PA14_64030 (DUF2333 family protein), Pseudomonas aeruginosa [A0A0H2ZI98]

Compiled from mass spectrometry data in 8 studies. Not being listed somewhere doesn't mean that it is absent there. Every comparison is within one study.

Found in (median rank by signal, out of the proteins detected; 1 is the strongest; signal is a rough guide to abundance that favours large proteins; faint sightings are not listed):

- cultured cells	#410 of 2500 (8 studies, middle half 270 to 660)
- pellicle biofilm	#430 of 1800 (1 study)

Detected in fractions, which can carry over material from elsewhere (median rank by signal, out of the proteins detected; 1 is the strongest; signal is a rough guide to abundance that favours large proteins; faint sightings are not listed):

- cultured cells, polyphosphate granule-enriched pellet	#110 of 720 (1 study)

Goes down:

- nutrient-replete growth vs 48 h nitrogen starvation [Pseudomonas aeruginosa UCBPP-PA14 cells in MOPS minimal medium]: 2.6-fold (n=4)